Galectin (LGALS13) in Sus scrofa

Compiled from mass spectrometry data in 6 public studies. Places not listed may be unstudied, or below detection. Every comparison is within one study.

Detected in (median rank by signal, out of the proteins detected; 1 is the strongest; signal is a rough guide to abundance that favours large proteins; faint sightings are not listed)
* lung	rank 540 of 2800 (2 studies, 490 to 600)
* lung	rank 2100 of 4200 (2 studies, 1600 to 2600)
* lung upper lobe	rank 2000 of 2900 (1 study)
* pancreatic ductal organoids	rank 5200 of 8300 (1 study)